yjhA (Uncharacterized lipoprotein YjhA), Bacillus subtilis [O34725]

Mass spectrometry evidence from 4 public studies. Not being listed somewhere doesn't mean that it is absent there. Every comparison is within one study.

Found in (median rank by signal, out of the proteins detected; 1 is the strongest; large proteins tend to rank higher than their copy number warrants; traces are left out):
pellicle biofilm [#500 of 2500 (1 study)]
cultured cells [#910 of 1800 (3 studies, 810 to 920)]

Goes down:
3% ethanol (60 min) vs untreated — Bacillus subtilis PY79 wild-type cells — 1.5-fold (n=3)
3% ethanol (60 min) vs untreated, in stressosome deletion strain — Bacillus subtilis PY79 cells with clean deletion of rsbRA-rsbS and all other stressosome components — 2-fold (n=3)
3% ethanol (60 min) vs untreated, in rsbRA/rsbS stop-codon strain — Bacillus subtilis PY79 cells with stop codons in rsbRA and rsbS and deletion of other stressosome components — 1.7-fold (n=3)
20 h vs 8 h of biofilm growth — pellicle biofilm of Bacillus subtilis NCIB 3610 — 2.1-fold (n=3)
32 h vs 8 h of biofilm growth — pellicle biofilm of Bacillus subtilis NCIB 3610 — 1.7-fold (n=3)